# Slc38a4 (Sodium-coupled neutral amino acid transporter 4) in Rattus norvegicus [Q9EQ25]

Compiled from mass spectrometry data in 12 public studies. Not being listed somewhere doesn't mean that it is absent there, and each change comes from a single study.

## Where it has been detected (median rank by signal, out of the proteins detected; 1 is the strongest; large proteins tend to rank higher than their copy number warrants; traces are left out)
primary hepatocytes [rank 660 of 2200 (1 study)]
INS-1E cells [rank 3000 of 10000 (1 study)]
INS-1 832/13 cells [rank 1900 of 3200 (1 study)]
liver [rank 2200 of 3700 (7 studies, 500 to 2600)]
cultured neuronal cells [rank 4300 of 6300 (1 study)]
heart primordium [rank 4700 of 7200 (1 study)]

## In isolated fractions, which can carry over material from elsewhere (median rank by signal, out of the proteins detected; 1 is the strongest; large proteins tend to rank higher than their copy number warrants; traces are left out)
INS-1E cells, nucleus [rank 1800 of 9300 (1 study)]
INS-1E cells, membranes [rank 2300 of 9300 (1 study)]

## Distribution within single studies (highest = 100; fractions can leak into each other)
fractions of INS-1E cells: nucleus 100, membranes 55, whole 40, cytoplasm 3

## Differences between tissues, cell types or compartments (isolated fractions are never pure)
Rattus norvegicus INS-1E cells | cytoplasm vs total lysate | 18x lower (n=3)
Rattus norvegicus INS-1E cells | nucleus vs total lysate | 2.4x higher (n=3)